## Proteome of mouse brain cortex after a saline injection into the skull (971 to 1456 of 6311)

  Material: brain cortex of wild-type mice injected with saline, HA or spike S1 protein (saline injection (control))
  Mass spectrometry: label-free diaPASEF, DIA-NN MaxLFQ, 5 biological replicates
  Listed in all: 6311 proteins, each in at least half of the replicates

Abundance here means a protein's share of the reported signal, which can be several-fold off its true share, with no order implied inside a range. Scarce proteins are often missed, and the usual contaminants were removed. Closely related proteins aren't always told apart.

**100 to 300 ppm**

| Gene | Protein |
| --- | --- |
| Aak1 | AP2-associated protein kinase 1 |
| Ablim1 | Actin-binding LIM protein 1 |
| Abracl | Costars family protein ABRACL |
| Acaa1a | 3-ketoacyl-CoA thiolase A, peroxisomal |
| Acaa2 | 3-ketoacyl-CoA thiolase, mitochondrial |
| Acadl | Long-chain specific acyl-CoA dehydrogenase, mitochondrial |
| Acadvl | Very long-chain specific acyl-CoA dehydrogenase, mitochondrial |
| Acot9 | Acyl-coenzyme A thioesterase 9, mitochondrial |
| Acsbg1 | Long-chain-fatty-acid--CoA ligase ACSBG1 |
| Actbl2 | Beta-actin-like protein 2 |
| Actr1b | Beta-centractin |
| Adam11 | Disintegrin and metalloproteinase domain-containing protein 11 |
| Adam23 | Disintegrin and metalloproteinase domain-containing protein 23 |
| Adgrl3 | Adhesion G protein-coupled receptor L3 |
| Afdn | Afadin |
| Agrn | Agrin |
| Ahcyl1 | S-adenosylhomocysteine hydrolase-like protein 1 |
| Ahsa1 | Activator of 90 kDa heat shock protein ATPase homolog 1 |
| Aifm1 | Apoptosis-inducing factor 1, mitochondrial |
| Aimp1 | Aminoacyl tRNA synthase complex-interacting multifunctional protein 1 |
| Aip | AH receptor-interacting protein |
| Ajm1 | Apical junction component 1 homolog |
| Ak3 | GTP:AMP phosphotransferase AK3, mitochondrial |
| Aldh1l1 | Cytosolic 10-formyltetrahydrofolate dehydrogenase |
| Aldh5a1 | Succinate-semialdehyde dehydrogenase, mitochondrial |
| Anp32b | Acidic leucine-rich nuclear phosphoprotein 32 family member B |
| Anxa7 | Annexin A7 |
| Ap2s1 | AP-2 complex subunit sigma |
| Ap3d1 | AP-3 complex subunit delta-1 |
| Aplp1 | Amyloid beta precursor like protein 1 |
| Apoo | MICOS complex subunit Mic26 |
| Arc | Activity-regulated cytoskeleton-associated protein |
| Arf4/Arf5/Arf2 | ADP-ribosylation factor 4 |
| Arhgap32 | Rho GTPase-activating protein 32 |
| Arhgef7 | Rho guanine nucleotide exchange factor 7 |
| Arl15 | ADP-ribosylation factor-like protein 15 |
| Arl6ip5 | PRA1 family protein 3 |
| Arsb | Arylsulfatase B |
| Astn1 | Astrotactin-1 |
| Atad3a | ATPase family AAA domain-containing protein 3A |
| Atl1 | Atlastin-1 |
| Atox1 | Copper transport protein ATOX1 |
| Atp1a4 | Sodium/potassium-transporting ATPase subunit alpha-4 |
| Atp2b3 | Calcium-transporting ATPase |
| Atp5mg | ATP synthase F(0) complex subunit g, mitochondrial |
| Atp5mk | ATP synthase F(0) complex subunit k, mitochondrial |
| Atp8a1 | Phospholipid-transporting ATPase IA |
| Baalc | Brain and acute leukemia cytoplasmic protein |
| Bnip3l | BCL2/adenovirus E1B 19 kDa protein-interacting protein 3-like |
| Btbd8 | BTB/POZ domain-containing protein 8 |
| Ca14 | Carbonic anhydrase 14 |
| Cabp1 | Calcium-binding protein 1 |
| Cacna2d2 | Voltage-dependent calcium channel subunit alpha-2/delta-2 |
| Camkk2 | Calcium/calmodulin-dependent protein kinase kinase 2 |
| Camsap2 | Calmodulin-regulated spectrin-associated protein 2 |
| Cand1 | Cullin-associated NEDD8-dissociated protein 1 |
| Cap1 | Adenylyl cyclase-associated protein 1 |
| Caprin1 | Caprin-1 |
| Cask | Peripheral plasma membrane protein CASK |
| Caskin1 | Caskin-1 |
| Ccdc136 | Coiled-coil domain-containing protein 136 |
| Ccdc177 | Coiled-coil domain-containing protein 177 |
| Ccdc47 | PAT complex subunit CCDC47 |
| Cct7 | T-complex protein 1 subunit eta |
| Cd81 | CD81 antigen |
| Cd99l2 | CD99 antigen-like protein 2 |
| Cdh11 | Cadherin-11 |
| Cdkl5 | Cyclin-dependent kinase-like 5 |
| Cdv3 | Protein CDV3 |
| Celsr3 | Cadherin EGF LAG seven-pass G-type receptor 3 |
| Cep170 | Centrosomal protein of 170 kDa |
| Cetn2 | Centrin-2 |
| Chchd4 | Mitochondrial intermembrane space import and assembly protein 40 |
| Chordc1 | Cysteine and histidine-rich domain-containing protein 1 |
| Clip1 | CAP-Gly domain-containing linker protein 1 |
| Clstn1 | Calsyntenin-1 |
| Cnksr2 | Connector enhancer of kinase suppressor of ras 2 |
| Cnpy2 | Protein canopy homolog 2 |
| Cntfr | Ciliary neurotrophic factor receptor subunit alpha |
| Cntn2 | Contactin-2 |
| Cntnap1 | Contactin-associated protein 1 |
| Col4a1 | Collagen alpha-1(IV) chain |
| Col4a2 | Collagen alpha-2(IV) chain |
| Comtd1 | Catechol O-methyltransferase domain-containing protein 1 |
| Coro2b | Coronin-2B |
| Cotl1 | Coactosin-like protein |
| Cox7c | Cytochrome c oxidase subunit 7C, mitochondrial |
| Cpne5 | Copine-5 |
| Cpt2 | Carnitine O-palmitoyltransferase 2, mitochondrial |
| Creld1 | Protein disulfide isomerase Creld1 |
| Crocc | Rootletin |
| Cryab | Alpha-crystallin B chain |
| Csde1 | Cold shock domain-containing protein E1 |
| Csnk2a1 | Casein kinase II subunit alpha |
| Csrp1 | Cysteine and glycine-rich protein 1 |
| Ctbp1 | C-terminal-binding protein 1 |
| Ctnna1 | Catenin alpha-1 |
| Ctnnd2 | Catenin delta-2 |
| Ctsd | Cathepsin D |
| Cttnbp2 | Cortactin-binding protein 2 |
| Cul3 | Cullin-3 |
| Cyfip2 | Cytoplasmic FMR1-interacting protein 2 |
| Cyth2 | Cytohesin-2 |
| Dab2ip | Disabled homolog 2-interacting protein |
| Dars1 | Aspartate--tRNA ligase, cytoplasmic |
| Dbt | Lipoamide acyltransferase component of branched-chain alpha-keto acid dehydrogenase complex, mitochondrial |
| Dclk2 | Serine/threonine-protein kinase DCLK2 |
| Dctn6 | Dynactin subunit 6 |
| Ddah2 | Putative hydrolase DDAH2 |
| Ddost | Dolichyl-diphosphooligosaccharide--protein glycosyltransferase 48 kDa subunit |
| Ddx17 | Probable ATP-dependent RNA helicase DDX17 |
| Ddx3x | ATP-dependent RNA helicase DDX3X |
| Dip2a | Disco-interacting protein 2 homolog A |
| Diras2 | GTP-binding protein Di-Ras2 |
| Dlgap1 | Disks large-associated protein 1 |
| Dmxl2 | DmX-like protein 2 |
| Dnpep | Aspartyl aminopeptidase |
| Dpp10 | Inactive dipeptidyl peptidase 10 |
| Dst | Dystonin |
| Dusp3 | Dual specificity protein phosphatase 3 |
| Eci1 | Enoyl-CoA delta isomerase 1, mitochondrial |
| Eef1a2 | Elongation factor 1-alpha 2 |
| Efnb2 | Ephrin-B2 |
| Ehd1 | EH domain-containing protein 1 |
| Eif3a | Eukaryotic translation initiation factor 3 subunit A |
| Eif3g | Eukaryotic translation initiation factor 3 subunit G |
| Eif5 | Eukaryotic translation initiation factor 5 |
| Eipr1 | EARP and GARP complex-interacting protein 1 |
| Elavl1 | ELAV-like protein 1 |
| Emb | Embigin |
| Eml1 | Echinoderm microtubule-associated protein-like 1 |
| Enpp6 | Glycerophosphocholine cholinephosphodiesterase ENPP6 |
| Epn2 | Epsin-2 |
| Ermn | Ermin |
| Erp29 | Endoplasmic reticulum resident protein 29 |
| Ethe1 | Persulfide dioxygenase ETHE1, mitochondrial |
| Exog | Nuclease EXOG, mitochondrial |
| Ezr | Ezrin |
| F3 | Tissue factor |
| Fabp7 | Fatty acid-binding protein, brain |
| Fahd2a | Oxaloacetate tautomerase Fahd2a, mitochondrial |
| Fam136a | Protein FAM136A |
| Fam81a | Protein FAM81A |
| Fam98b | Protein FAM98B |
| Flot1 | Flotillin-1 |
| Fmn2 | Formin-2 |
| Fnbp1 | Formin-binding protein 1 |
| Fubp1 | Far upstream element-binding protein 1 |
| G3bp2 | Ras GTPase-activating protein-binding protein 2 |
| Gabbr2 | Gamma-aminobutyric acid type B receptor subunit 2 |
| Gad2 | Glutamate decarboxylase 2 |
| Ganab | Neutral alpha-glucosidase AB |
| Gars1 | Glycine--tRNA ligase |
| Gdi1 | Rab GDP dissociation inhibitor alpha |
| Gdi2 | Rab GDP dissociation inhibitor beta |
| Gfra2 | GDNF family receptor alpha-2 |
| Gk | Glycerol kinase |
| Glod4 | Glyoxalase domain-containing protein 4 |
| Glrx | Glutaredoxin-1 |
| Glrx3 | Glutaredoxin-3 |
| Glrx5 | Glutaredoxin-related protein 5, mitochondrial |
| Gls2 | Glutaminase liver isoform, mitochondrial |
| Gmps | GMP synthase [glutamine-hydrolyzing] |
| Gnaz | Guanine nucleotide-binding protein G(z) subunit alpha |
| Gng10 | Guanine nucleotide-binding protein G(I)/G(S)/G(O) subunit gamma-10 |
| GOLGA7B | Golgin subfamily A member 7B |
| Golm2 | Protein GOLM2 |
| Gpc1 | Glypican-1 |
| Gria2 | Glutamate receptor 2 |
| Gria3 | Glutamate receptor 3 |
| Grin1 | Glutamate receptor ionotropic, NMDA 1 |
| Grin2a | Glutamate receptor ionotropic, NMDA 2A |
| Gripap1 | GRIP1-associated protein 1 |
| Grk3/Grk2 | G protein-coupled receptor kinase 3 |
| Grm6 | Metabotropic glutamate receptor 6 |
| Gsk3b | Glycogen synthase kinase-3 beta |
| Guk1 | Guanylate kinase |
| H2ac21 | Histone H2A type 2-B |
| H2az1/H2az2 | Histone H2A.Z |
| H2bc26/H2bu2 | Histone H2B type 3-B |
| Hadha | Trifunctional enzyme subunit alpha, mitochondrial |
| Hapln1 | Hyaluronan and proteoglycan link protein 1 |
| Hexb | Beta-hexosaminidase subunit beta |
| Hibadh | 3-hydroxyisobutyrate dehydrogenase, mitochondrial |
| Hnrnpf | Heterogeneous nuclear ribonucleoprotein F |
| Hnrnpul2 | Heterogeneous nuclear ribonucleoprotein U-like protein 2 |
| Hook3 | Protein Hook homolog 3 |
| Hprt1 | Hypoxanthine-guanine phosphoribosyltransferase |
| Hsd17b10 | 3-hydroxyacyl-CoA dehydrogenase type-2 |
| Hspa1b | Heat shock 70 kDa protein 1B |
| Hspg2 | Basement membrane-specific heparan sulfate proteoglycan core protein |
| Huwe1 | E3 ubiquitin-protein ligase HUWE1 |
| Iars2 | Isoleucine--tRNA ligase, mitochondrial |
| Idh1 | Isocitrate dehydrogenase [NADP] cytoplasmic |
| Idh2 | Isocitrate dehydrogenase [NADP], mitochondrial |
| Ilf3 | Interleukin enhancer-binding factor 3 |
| Impa1 | Inositol monophosphatase 1 |
| Ipcef1 | Interactor protein for cytohesin exchange factors 1 |
| Ipo7 | Importin-7 |
| Irgq | Immunity-related GTPase family Q protein |
| Isca2 | Iron-sulfur cluster assembly 2 homolog, mitochondrial |
| Itpa | Inosine triphosphate pyrophosphatase |
| Itpka | Inositol-trisphosphate 3-kinase A |
| Kcna2 | Potassium voltage-gated channel subfamily A member 2 |
| Kctd12 | BTB/POZ domain-containing protein KCTD12 |
| Kiaa0513 | Uncharacterized protein KIAA0513 |
| Kif14 | Kinesin-like protein KIF14 |
| Kif21a | Kinesin-like protein KIF21A |
| Kif3a | Kinesin-like protein KIF3A |
| Klc2 | Kinesin light chain 2 |
| Kras | GTPase KRas |
| Ktn1 | Kinectin |
| Lama4 | Laminin subunit alpha-4 |
| Lamc1 | Laminin subunit gamma-1 |
| Lamp5 | Lysosome-associated membrane glycoprotein 5 |
| Lamtor5 | Ragulator complex protein LAMTOR5 |
| Lap3 | Cytosol aminopeptidase |
| Lingo1 | Leucine-rich repeat and immunoglobulin-like domain-containing nogo receptor-interacting protein 1 |
| Lnpep | Leucyl-cystinyl aminopeptidase |
| Lonp1 | Lon protease homolog, mitochondrial |
| Lrpprc | Leucine-rich PPR motif-containing protein, mitochondrial |
| Lrrc47 | Leucine-rich repeat-containing protein 47 |
| Lrrc57 | Leucine-rich repeat-containing protein 57 |
| Lrrfip2 | Leucine-rich repeat flightless-interacting protein 2 |
| Lsm4 | U6 snRNA-associated Sm-like protein LSm4 |
| Lypla2 | Acyl-protein thioesterase 2 |
| Lzic | Protein LZIC |
| Lzts3 | Leucine zipper putative tumor suppressor 3 |
| Macroh2a1 | Core histone macro-H2A.1 |
| Map1lc3a | Microtubule-associated protein 1 light chain 3 alpha |
| Map4 | Microtubule-associated protein 4 |
| Map6d1 | MAP6 domain-containing protein 1 |
| Map7d1 | MAP7 domain-containing protein 1 |
| Mapk3 | Mitogen-activated protein kinase 3 |
| Mat2b | Methionine adenosyltransferase 2 subunit beta |
| Me3 | NADP-dependent malic enzyme, mitochondrial |
| Med21 | Mediator of RNA polymerase II transcription subunit 21 |
| Mff | Mitochondrial fission factor |
| Mgll | Monoglyceride lipase |
| Mical3 | [F-actin]-monooxygenase MICAL3 |
| Mlf2 | Myeloid leukemia factor 2 |
| Mmab | Corrinoid adenosyltransferase MMAB |
| Mobp | Myelin-associated oligodendrocyte basic protein |
| Mpp3 | MAGUK p55 subfamily member 3 |
| Mrpl12 | Large ribosomal subunit protein bL12m |
| Mrpl38 | Large ribosomal subunit protein mL38 |
| Msrb2 | Methionine-R-sulfoxide reductase B2, mitochondrial |
| Mtarc2 | Mitochondrial amidoxime reducing component 2 |
| Mtch2 | Mitochondrial carrier homolog 2 |
| Mtdh | Protein LYRIC |
| Mtfr1l | Mitochondrial fission regulator 1-like |
| Mthfd1l | Monofunctional C1-tetrahydrofolate synthase, mitochondrial |
| Mtus2 | Microtubule-associated tumor suppressor candidate 2 homolog |
| Mxra7 | Matrix-remodeling-associated protein 7 |
| Myh11 | Myosin-11 |
| Myh14 | Myosin-14 |
| Myl6b | Myosin light chain 6B |
| Myrip | Rab effector MyRIP |
| Nampt | Nicotinamide phosphoribosyltransferase |
| Nap1l4 | Nucleosome assembly protein 1-like 4 |
| Nceh1 | Neutral cholesterol ester hydrolase 1 |
| Ncor1 | Nuclear receptor corepressor 1 |
| Ndel1 | Nuclear distribution protein nudE-like 1 |
| Ndufa6 | NADH dehydrogenase [ubiquinone] 1 alpha subcomplex subunit 6 |
| Ndufa9 | NADH dehydrogenase [ubiquinone] 1 alpha subcomplex subunit 9, mitochondrial |
| Ndufaf4 | NADH dehydrogenase [ubiquinone] 1 alpha subcomplex assembly factor 4 |
| Ndufb3 | NADH dehydrogenase [ubiquinone] 1 beta subcomplex subunit 3 |
| Ndufb5 | NADH dehydrogenase [ubiquinone] 1 beta subcomplex subunit 5, mitochondrial |
| Ndufb9 | NADH dehydrogenase [ubiquinone] 1 beta subcomplex subunit 9 |
| Nectin1 | Nectin-1 |
| Nherf2 | Na(+)/H(+) exchange regulatory cofactor NHE-RF2 |
| Nipsnap2 | Protein NipSnap homolog 2 |
| Nlgn2 | Neuroligin-2 |
| Npepps | Puromycin-sensitive aminopeptidase |
| Nrxn2 | Neurexin-2 |
| Nrxn3 | Neurexin-3 |
| Nt5c | 5'(3')-deoxyribonucleotidase, cytosolic type |
| Nudc | Nuclear migration protein nudC |
| Nudcd3 | NudC domain-containing protein 3 |
| Nudt10/Nudt11 | Diphosphoinositol polyphosphate phosphohydrolase 3-alpha |
| Numb | Protein numb homolog |
| Nutf2 | Nuclear transport factor 2 |
| Ociad1 | OCIA domain-containing protein 1 |
| Ola1 | Obg-like ATPase 1 |
| Pacs1 | Phosphofurin acidic cluster sorting protein 1 |
| Pak3 | Serine/threonine-protein kinase PAK 3 |
| Pcbp2 | Poly(rC)-binding protein 2 |
| Pcdhgc5 | Pcdhgc5 protein |
| Pdcd5 | Programmed cell death protein 5 |
| Pde2a | cGMP-dependent 3',5'-cyclic phosphodiesterase |
| Pdxk | Pyridoxal kinase |
| Pdxp | Chronophin |
| Pef1 | Peflin |
| Pgm1 | Phosphoglucomutase-1 |
| Phb2 | Prohibitin-2 |
| Pip4k2c | Phosphatidylinositol 5-phosphate 4-kinase type-2 gamma |
| Pitpnm2 | Membrane-associated phosphatidylinositol transfer protein 2 |
| Plekha6 | Pleckstrin homology domain-containing family A member 6 |
| Pmm1 | Phosphomannomutase 1 |
| Pnn | Pinin |
| Pnpo | Pyridoxine-5'-phosphate oxidase |
| Por | NADPH--cytochrome P450 reductase |
| Ppa2 | Inorganic pyrophosphatase 2, mitochondrial |
| Ppfia2 | Liprin-alpha-2 |
| Ppib | Peptidyl-prolyl cis-trans isomerase B |
| Ppid | Peptidyl-prolyl cis-trans isomerase D |
| Ppm1h | Protein phosphatase 1H |
| Ppp1ca/Ppp1cb/Ppp1cc | Serine/threonine-protein phosphatase PP1-alpha catalytic subunit |
| Ppp1r11 | E3 ubiquitin-protein ligase PPP1R11 |
| Ppp1r12a | Protein phosphatase 1 regulatory subunit 12A |
| Ppp2r2a | Serine/threonine-protein phosphatase 2A 55 kDa regulatory subunit B alpha isoform |
| Ppp3cb | Serine/threonine-protein phosphatase 2B catalytic subunit beta isoform |
| Prkar1a | cAMP-dependent protein kinase type I-alpha regulatory subunit |
| Prkar2a | cAMP-dependent protein kinase type II-alpha regulatory subunit |
| Prkca | Protein kinase C alpha type |
| Prkcb | Protein kinase C beta type |
| Prr7 | Proline-rich protein 7 |
| Prrt2 | Proline-rich transmembrane protein 2 |
| Prrt3 | Proline-rich transmembrane protein 3 |
| Prxl2b | Prostamide/prostaglandin F synthase |
| Psd3 | PH and SEC7 domain-containing protein 3 |
| Psma5 | Proteasome subunit alpha type-5 |
| Psma7 | Proteasome subunit alpha type-7 |
| Psmb1 | Proteasome subunit beta type-1 |
| Psmd1 | 26S proteasome non-ATPase regulatory subunit 1 |
| Psmd4 | 26S proteasome non-ATPase regulatory subunit 4 |
| Psmd7 | 26S proteasome non-ATPase regulatory subunit 7 |
| Psme1 | Proteasome activator complex subunit 1 |
| Psme3 | Proteasome activator complex subunit 3 |
| Pspc1 | Paraspeckle component 1 |
| Ptk2 | Focal adhesion kinase 1 |
| Ptpn11 | Tyrosine-protein phosphatase non-receptor type 11 |
| Q8C3W1 | Uncharacterized protein C1orf198 homolog |
| Qdpr | Dihydropteridine reductase |
| Qki | KH domain-containing RNA-binding protein QKI |
| Rab11fip5 | Rab11 family-interacting protein 5 |
| Rab14 | Ras-related protein Rab-14 |
| Rab1b | Ras-related protein Rab-1B |
| Rab2a | Ras-related protein Rab-2A |
| Rab3b | Ras-related protein Rab-3B |
| Rab5a | Ras-related protein Rab-5A |
| Rab9a | Ras-related protein Rab-9A |
| Rabep1 | Rab GTPase-binding effector protein 1 |
| Rabif | Guanine nucleotide exchange factor MSS4 |
| Rack1 | Small ribosomal subunit protein RACK1 |
| Rad23a/Rad23b | UV excision repair protein RAD23 homolog A |
| Ran | GTP-binding nuclear protein Ran |
| Rap2a | Ras-related protein Rap-2a |
| Rapgef2 | Rap guanine nucleotide exchange factor 2 |
| Rbfox3/Rbfox1 | RNA binding protein fox-1 homolog 3 |
| Rbm3 | RNA-binding protein 3 |
| Rbm8a | RNA-binding protein 8A |
| Rbmxl1 | RNA binding motif protein, X-linked-like-1 |
| Relch | RAB11-binding protein RELCH |
| Rgs17 | Regulator of G-protein signaling 17 |
| Rgs6 | Regulator of G-protein signaling 6 |
| Rhog | Rho-related GTP-binding protein RhoG |
| Rhot1 | Mitochondrial Rho GTPase 1 |
| Rilpl1 | RILP-like protein 1 |
| Rims1 | Regulating synaptic membrane exocytosis protein 1 |
| Rnf126 | E3 ubiquitin-protein ligase RNF126 |
| Rnf214 | RING finger protein 214 |
| Rnh1 | Ribonuclease inhibitor |
| Rogdi | Protein rogdi homolog |
| Rpl12 | Large ribosomal subunit protein uL11 |
| Rpl19 | Large ribosomal subunit protein eL19 |
| Rpl22 | Large ribosomal subunit protein eL22 |
| Rpl26 | Large ribosomal subunit protein uL24 |
| Rpl31 | Large ribosomal subunit protein eL31 |
| Rpl4 | Large ribosomal subunit protein uL4 |
| Rpl5 | Large ribosomal subunit protein uL18 |
| Rpl6 | Large ribosomal subunit protein eL6 |
| Rpl8 | Large ribosomal subunit protein uL2 |
| Rpn1 | Dolichyl-diphosphooligosaccharide--protein glycosyltransferase subunit 1 |
| Rps10 | Small ribosomal subunit protein eS10 |
| Rps11 | Small ribosomal subunit protein uS17 |
| Rps2 | Small ribosomal subunit protein uS5 |
| Rps3a | Small ribosomal subunit protein eS1 |
| Rps5 | Small ribosomal subunit protein uS7 |
| Rpsa | Small ribosomal subunit protein uS2 |
| RTRAF | RNA transcription, translation and transport factor protein |
| S100a13 | Protein S100-A13 |
| S100a6 | Protein S100-A6 |
| Sap18 | Histone deacetylase complex subunit SAP18 |
| Sar1b | Small COPII coat GTPase SAR1B |
| Sars1 | Serine--tRNA ligase, cytoplasmic |
| Sbf1 | Myotubularin-related protein 5 |
| Sccpdh | Saccharopine dehydrogenase-like oxidoreductase |
| Scn2a | Sodium channel protein type 2 subunit alpha |
| Scn4b | Sodium channel regulatory subunit beta-4 |
| Scrg1 | Scrapie-responsive protein 1 |
| Scrn3 | Secernin-3 |
| Sec61b | Protein transport protein Sec61 subunit beta |
| Selenom | Selenoprotein M |
| Septin4 | Septin-4 |
| Serpini1 | Neuroserpin |
| Sez6l | Seizure 6-like protein |
| Sf3b2 | Splicing factor 3B subunit 2 |
| Sh3bgrl | Adapter Sh3bgrl |
| Sh3glb1 | Endophilin-B1 |
| Shisa7 | Protein shisa-7 |
| Shroom2 | Protein Shroom2 |
| Sik3 | Serine/threonine-protein kinase SIK3 |
| Sipa1l1 | Signal-induced proliferation-associated 1-like protein 1 |
| Skt | Sickle tail protein |
| Slc24a2 | Sodium/potassium/calcium exchanger 2 |
| Slc25a13 | Electrogenic aspartate/glutamate antiporter SLC25A13, mitochondrial |
| Slc27a4 | Long-chain fatty acid transport protein 4 |
| Slc6a11 | Sodium- and chloride-dependent GABA transporter 3 |
| Slc6a17 | Sodium-dependent neutral amino acid transporter SLC6A17 |
| Slc9a6 | Sodium/hydrogen exchanger 6 |
| Slirp | SRA stem-loop-interacting RNA-binding protein, mitochondrial |
| Slk | STE20-like serine/threonine-protein kinase |
| Smap1 | Stromal membrane-associated protein 1 |
| Smarcc1/Smarcc2 | SWI/SNF complex subunit SMARCC1 |
| Snap47 | Synaptosomal-associated protein 47 |
| Snrpg | Small nuclear ribonucleoprotein G |
| Snu13 | NHP2-like protein 1 |
| Snx1 | Sorting nexin-1 |
| Snx12 | Sorting nexin-12 |
| Snx27 | Sorting nexin-27 |
| Sorbs1 | Sorbin and SH3 domain-containing protein 1 |
| Sorl1 | Sortilin-related receptor |
| Sparcl1 | SPARC-like protein 1 |
| Sptb | Spectrin beta chain, erythrocytic |
| Sptbn4 | Spectrin beta chain |
| Srgap3 | SLIT-ROBO Rho GTPase-activating protein 3 |
| Srr | Serine racemase |
| Srsf5 | Serine/arginine-rich splicing factor 5 |
| Srsf7 | Serine/arginine-rich splicing factor 7 |
| Stam | Signal transducing adapter molecule 1 |
| Stk39 | STE20/SPS1-related proline-alanine-rich protein kinase |
| Stoml2 | Stomatin-like protein 2, mitochondrial |
| Stub1 | E3 ubiquitin-protein ligase CHIP |
| Stx8 | Syntaxin-8 |
| Stxbp5 | Syntaxin-binding protein 5 |
| Stxbp5l | Syntaxin-binding protein 5-like |
| Stxbp6 | Syntaxin-binding protein 6 |
| Syne1 | Nesprin-1 |
| Tacc1 | Transforming acidic coiled-coil-containing protein 1 |
| Taco1 | Translational activator of cytochrome c oxidase 1 |
| Tardbp | TAR DNA-binding protein 43 |
| Tcea1 | Transcription elongation factor A protein 1 |
| Tcp1 | T-complex protein 1 subunit alpha |
| Tenm4 | Teneurin-4 |
| Tfam | Transcription factor A, mitochondrial |
| Tmod1 | Tropomodulin-1 |
| Tmx3 | Protein disulfide-isomerase TMX3 |
| Tmx4 | Thioredoxin-related transmembrane protein 4 |
| Tnik | Traf2 and NCK-interacting protein kinase |
| Tnks1bp1 | 182 kDa tankyrase-1-binding protein |
| Tom1 | Target of Myb1 membrane trafficking protein |
| Tomm5 | Mitochondrial import receptor subunit TOM5 homolog |
| Tpd52 | Tumor protein D52 |
| Tpp2 | Tripeptidyl-peptidase 2 |
| Tpt1 | Translationally-controlled tumor protein |
| Trappc8 | Trafficking protein particle complex 8 |
| Trim3 | Tripartite motif-containing protein 3 |
| Tstd3 | Thiosulfate sulfurtransferase/rhodanese-like domain-containing protein 3 |
| Ttc1 | Tetratricopeptide repeat protein 1 |
| Ttr | Transthyretin |
| Tusc2 | Tumor suppressor candidate 2 |
| Tut7 | Terminal uridylyltransferase 7 |
| Txndc17 | Thioredoxin domain-containing protein 17 |
| U2af2 | Splicing factor U2AF 65 kDa subunit |
| Ube2d3 | Ubiquitin-conjugating enzyme E2 D3 |
| Ube2o | (E3-independent) E2 ubiquitin-conjugating enzyme UBE2O |
| Ubl5 | Ubiquitin-like protein 5 |
| Ubqln2 | Ubiquilin-2 |
| Ubtd2 | Ubiquitin domain-containing protein 2 |
| Ubxn1 | UBX domain-containing protein 1 |
| Ugp2 | UTP--glucose-1-phosphate uridylyltransferase |
| Uqcc2 | Ubiquinol-cytochrome c reductase complex assembly factor 2 |
| Uso1 | General vesicular transport factor p115 |
| Usp14 | Ubiquitin carboxyl-terminal hydrolase 14 |
| Vbp1 | Prefoldin subunit 3 |
| Vgf | Neurosecretory protein VGF |
| Vps35 | Vacuolar protein sorting-associated protein 35 |
| Vps36 | Vacuolar protein-sorting-associated protein 36 |
| Wars1 | Tryptophan--tRNA ligase, cytoplasmic |
| Wdr1 | WD repeat-containing protein 1 |
| Wdr7 | WD repeat-containing protein 7 |
| Wipf2 | WAS/WASL-interacting protein family member 2 |
| Zc3h6 | Zinc finger CCCH domain-containing protein 6 |
| Znf207 | BUB3-interacting and GLEBS motif-containing protein ZNF207 |
| Znrd2 | Protein ZNRD2 |